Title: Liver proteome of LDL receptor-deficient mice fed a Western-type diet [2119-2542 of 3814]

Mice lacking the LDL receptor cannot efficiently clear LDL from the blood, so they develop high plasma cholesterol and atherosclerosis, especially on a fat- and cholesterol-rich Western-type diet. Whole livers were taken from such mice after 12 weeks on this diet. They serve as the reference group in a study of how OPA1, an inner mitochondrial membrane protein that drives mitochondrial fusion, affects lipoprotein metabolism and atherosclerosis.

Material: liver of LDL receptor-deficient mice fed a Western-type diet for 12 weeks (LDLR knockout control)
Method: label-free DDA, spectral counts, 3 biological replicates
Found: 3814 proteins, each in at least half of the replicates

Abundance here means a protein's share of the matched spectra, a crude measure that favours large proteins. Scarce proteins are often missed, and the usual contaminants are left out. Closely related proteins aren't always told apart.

gene,abundance (ppm),detected_in
Atp13a1,95,3/3
Mrps30,95,3/3
Ca5a,95,3/3
Add1,95,3/3
Syt2,95,3/3
Tbc1d15,95,3/3
Nucb2,95,3/3
Rala,95,3/3
Mgst3,95,3/3
Ube2m,95,3/3
Coa6,95,3/3
Cdk5rap3,95,3/3
Atp5mf,95,3/3
Xirp1,95,3/3
P03987,95,3/3
Nefl,95,3/3
Ncdn,95,3/3
Napg,95,3/3
Dnajc19,95,3/3
Pigs,95,3/3
Mcur1,95,3/3
Apoc1,95,3/3
Acp1,95,3/3
Lyplal1,95,3/3
Krt20,95,3/3
Gstm3,95,3/3
Tsn,95,3/3
Sart1,95,3/3
Umod,95,3/3
Rbpms,95,3/3
Serpinf1,95,3/3
Rpl35,95,3/3
Nln,95,3/3
Nfasc,95,3/3
Ltbp1,95,3/3
Pacsin1,95,3/3
Coq6,95,3/3
Slc38a10,95,3/3
Usp39,95,3/3
Rdh13,95,3/3
Crip2,95,3/3
Top1,95,3/3
Hdhd5,95,3/3
Ptbp2,95,3/3
Cdh16,95,3/3
Mbd3,95,3/3
Mtfr1l,95,3/3
Cad,95,3/3
Dnajc6,95,3/3
Dnaja4,95,3/3
Dynlrb1,95,3/3
Hras,95,3/3
Adprh,95,3/3
Rps27,95,3/3
Rad23a,95,3/3
Sh3bgrl3,95,3/3
Lancl2,95,3/3
Nup155,95,3/3
Igfbp4,95,3/3
Cit,95,3/3
Gpr158,95,3/3
Gap43,95,3/3
Ltbp4,95,3/3
Adpgk,95,3/3
Csrp2,95,3/3
Cela1,95,3/3
Serpine2,95,3/3
Parva,95,3/3
Rcc1,95,3/3
Pdcd6,95,3/3
Kgd4,95,3/3
Sars2,95,3/3
Epn1,95,3/3
Clip2,95,3/3
Ctsf,95,3/3
Fdx1,95,3/3
S100a11,95,3/3
Tacc2,95,3/3
Rnf114,95,3/3
Actn2,94,3/3
Ube2v1,94,3/3
Myl1,94,3/3
Cgn,94,3/3
Dync1li1,94,3/3
Atl2,94,3/3
Hnmt,94,3/3
Thrap3,94,3/3
Sv2b,94,3/3
Abhd12,94,3/3
Arfgap1,94,3/3
Urod,94,3/3
Vcan,94,3/3
Mtco1,94,3/3
Epb41l1,94,3/3
Syap1,94,3/3
Gyg1,94,3/3
Slirp,94,3/3
Ube2q1,94,3/3
Mrpl16,94,3/3
Emc2,94,3/3
Atp6v1e1,94,3/3
Itsn1,94,3/3
Usp7,94,3/3
Dpep2,94,3/3
Amph,94,3/3
Pvalb,94,3/3
Mapre1,94,3/3
Cox20,94,3/3
Tm9sf3,94,3/3
Rpl19,94,3/3
Gcc2,94,3/3
Preb,94,3/3
Plbd2,94,3/3
Cdc42bpb,94,3/3
Peg10,94,3/3
Ak1,94,3/3
Grin2a,94,3/3
Dcaf8,94,3/3
Hmox1,94,3/3
Uba5,94,3/3
Pds5a,94,3/3
Ppp1r1b,94,3/3
Spcs2,94,3/3
Dnm3,94,3/3
Gnaq,94,3/3
Nhp2,94,3/3
Daglb,94,3/3
Dlgap3,94,3/3
Sel1l,94,2/3
Rtn1,94,2/3
Rbp1,94,2/3
Rangap1,86,3/3
Mcm4,86,3/3
Myl11,86,3/3
Abcb4,86,2/3
Rcn1,85,3/3
Luc7l2,85,3/3
Mpv17l,85,3/3
Map2k2,85,3/3
Bin2,85,3/3
Snx9,85,3/3
Igsf8,85,3/3
Cox7c,85,3/3
L1cam,85,3/3
Tnnt1,85,3/3
Hdac1,85,2/3
Snrpg,85,3/3
Bhmt2,85,3/3
Dock7,85,3/3
Tmod3,85,3/3
Acot9,85,3/3
Snrpd2,85,3/3
Acss1,85,3/3
Snrpd1,85,3/3
Aox1,85,3/3
Dab2ip,85,3/3
Pcolce,85,3/3
Igf2r,85,3/3
F11,85,3/3
Tpm2,85,3/3
Fbln2,85,3/3
Igf1,85,3/3
Mrpl27,85,3/3
Cops8,85,3/3
Smu1,85,3/3
Nup210,85,3/3
Ptprg,85,3/3
Tmem126a,85,3/3
Plod2,85,3/3
Mrps18a,85,3/3
Ablim1,85,3/3
Csnk1a1,85,3/3
Tnr,85,3/3
Tmlhe,85,3/3
Vcpip1,85,3/3
Cttn,85,3/3
Kank2,85,3/3
Naa30,85,3/3
Tubg1,85,3/3
Dcun1d1,85,3/3
Rhot2,85,3/3
Sh3gl2,85,3/3
Rps29,85,3/3
Sar1a,85,3/3
Ufc1,85,3/3
Ihh,85,3/3
Csnk2a1,85,3/3
Mrps23,85,3/3
Ranbp1,85,3/3
Prkar1a,85,3/3
Endog,85,3/3
G3bp2,85,3/3
Zp1,85,3/3
Rpl34,85,3/3
Chil3,85,3/3
Pex3,85,3/3
Idi1,85,3/3
Slc17a7,85,3/3
Prcp,85,3/3
Mtpn,85,3/3
Dazap1,85,3/3
Fbll1,85,3/3
Apoo,85,3/3
Apip,85,3/3
Rpl29,85,3/3
Ilf2,85,3/3
Exosc1,85,3/3
Mapt,85,3/3
Tpd52,85,3/3
Tnnt3,85,3/3
Hspa2,85,3/3
Chmp4b,85,3/3
Adsl,85,3/3
Dusp3,85,3/3
Eif4a3,85,3/3
Gfer,85,3/3
Rab8a,85,3/3
Nup214,85,3/3
Atad1,85,3/3
Sec62,85,3/3
Rpl24,85,3/3
Ccs,85,3/3
Pon2,85,3/3
Abcc6,85,3/3
Cops7a,85,3/3
Adrm1,85,3/3
Actn3,85,3/3
Lhpp,85,3/3
Mcts1,85,3/3
Zp2,85,3/3
Tnnc2,85,3/3
Sntb1,85,3/3
Nsun2,85,3/3
Add3,85,3/3
Cstf2,85,3/3
H2bc26/H2bu2,85,2/3
Mrpl46,85,3/3
Aldh3b1,85,3/3
Cadm2,85,3/3
Cavin2,85,3/3
Eml2,85,3/3
Klc4,85,3/3
S100a9,85,3/3
Nrxn3,85,3/3
Ggcx,85,3/3
Snrpb/Snrpn,85,3/3
Cds2,85,3/3
Pdk1,85,3/3
Bub3,85,3/3
Gna13,85,3/3
Armc12,85,3/3
Fabp9,85,3/3
Mtfp1,85,3/3
Xpo5,85,3/3
Ubxn7,85,3/3
Scg5,85,3/3
Os9,85,3/3
Capg,85,3/3
Pacs1,85,3/3
Rbm39,85,3/3
Dtymk,85,3/3
Ndrg1,85,3/3
Atp6v1h,85,3/3
Eftud2,85,3/3
Stx1b,85,3/3
Timm9,85,3/3
Nmes1,85,3/3
Eif2b4,85,3/3
Tagln3,85,3/3
Abcf3,85,3/3
Ca1,85,3/3
Dynlt3,85,3/3
Usp4,85,3/3
Ighg/Ighg2a,85,3/3
Tjp1,85,3/3
Guca2b,85,3/3
Ndc1,85,3/3
Itgb3,85,2/3
Cyfip1,76,3/3
Fth1,76,2/3
Arfgap2,76,2/3
Svs4,76,3/3
Crym,76,3/3
Plrg1,76,3/3
Lcn2,76,3/3
Slc1a4,76,3/3
Mpp1,76,2/3
Chordc1,76,3/3
Slc2a2,76,3/3
Bche,76,3/3
Nae1,76,3/3
Mtrex,76,3/3
Mrps11,76,3/3
Atp1b3,76,3/3
Itga1,76,3/3
Selenot,76,3/3
Pafah1b3,76,3/3
Ndufb3,76,3/3
Gdap1l1,76,3/3
Agap2,76,3/3
Mmaa,76,3/3
Ppp3r1,76,3/3
Casp7,76,3/3
Tbcd,76,3/3
Palld,76,3/3
Adam22,76,3/3
Oaf,76,3/3
Ero1b,76,3/3
Srr,76,3/3
Dhrs11,76,3/3
Ptpmt1,76,3/3
Washc5,76,3/3
Tbl2,76,3/3
Ldhb,76,3/3
Slmap,76,3/3
Colgalt2,76,3/3
Exoc3l4,76,3/3
Zfand6,76,3/3
Grin1,76,3/3
Hmgb2,76,3/3
Ndrg4,76,3/3
Apmap,76,3/3
Cops5,76,3/3
Sarnp,76,3/3
Tmx2,76,3/3
Cyp51a1,76,3/3
Lamp1,76,3/3
Prelp,76,3/3
Dlg3,76,3/3
Cend1,76,3/3
Blvra,76,3/3
Cplx1,76,3/3
Scg3,76,3/3
Slc9a1,76,3/3
Pgrmc2,76,3/3
Plxdc2,76,3/3
Lyrm4,76,3/3
Cdk5,76,3/3
Astl,76,3/3
Pafah2,76,3/3
Dhrs13,76,3/3
P06330,76,3/3
Fam162a,76,3/3
Mrpl50,76,3/3
Nt5e,76,3/3
Nqo1,76,3/3
Spcs3,76,3/3
Efcab6,76,3/3
Ntm,76,3/3
Higd1a,76,3/3
Cog2,76,3/3
Adh4,76,3/3
Ldb3,76,3/3
Coq8b,76,3/3
Slc25a18,76,3/3
Cers2,76,3/3
Txnl4a,76,3/3
Psme3,76,3/3
Ssr1,76,3/3
Dspp,76,3/3
Ppm1h,76,3/3
Snrpa1,76,3/3
Sftpb,76,3/3
Mrpl4,76,3/3
Lpcat3,76,3/3
Opa3,76,3/3
Sgpl1,76,3/3
Mrpl58,76,3/3
Ybx3,76,3/3
Col14a1,76,3/3
Itga6,76,3/3
Ssrp1,76,3/3
Pdlim3,76,3/3
Madd,76,3/3
Tmed4,76,3/3
Ipo7,76,3/3
Ap3b2,76,3/3
Matn3,76,3/3
Steap4,76,3/3
Slc25a30,76,3/3
Cacna1e,76,3/3
Ube3a,76,3/3
Parp4,76,3/3
Ooep,76,3/3
Septin8,76,3/3
Agpat3,76,3/3
Tsfm,76,3/3
Lbp,76,2/3
Stxbp3,76,2/3
Stx5,76,3/3
Prp4k,76,3/3
Bcan,76,3/3
Col11a1,76,3/3
Ctla2a,76,3/3
Prxl2b,76,3/3
Igbp1,76,3/3
Hsdl1,76,3/3
Hpgd,76,3/3
Mmp2,76,3/3
P3h3,76,3/3
Dnah1,76,3/3
Ido2,76,3/3
Col4a2,76,3/3
C1qb,76,3/3
Cela2a,76,3/3
Fxn,76,3/3
Arhgef2,76,3/3
Dpm1,76,3/3
Zc3hav1,76,3/3
Tmed2,76,3/3
Cavin1,76,3/3
Htatip2,76,3/3
Nlrp4b,76,3/3
P01665,76,3/3
Polg,76,3/3
Api5,76,3/3
Cdk1,76,3/3
Enoph1,76,3/3
Acot13,76,3/3
Cryab,76,3/3
Aacs,76,3/3
Cadm1,76,3/3
Slc25a21,76,3/3
Eif3h,76,3/3